# MET3 (Sulfate adenylyltransferase) in Rhodotorula toruloides

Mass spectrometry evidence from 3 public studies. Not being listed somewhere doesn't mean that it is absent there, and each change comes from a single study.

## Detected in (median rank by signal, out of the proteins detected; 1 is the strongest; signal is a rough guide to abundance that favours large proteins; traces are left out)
* cultured cells	rank 110 of 2800 (3 studies, 110 to 210)

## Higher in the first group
* adapted strain with 20 mmol/L H2O2 (171 h) vs parental strain without H2O2 (168 h), both in late stationary phase [Rhodotorula toruloides cells grown on xylose in batch bioreactors]: 1.5-fold (n=3)

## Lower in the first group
* 120 h stationary phase vs 48 h exponential phase [Rhodotorula toruloides cells grown on xylose in batch bioreactors]: 2.3-fold (n=3)
* 168 h late stationary phase vs 48 h exponential phase [Rhodotorula toruloides cells grown on xylose in batch bioreactors]: 2.9-fold (n=3)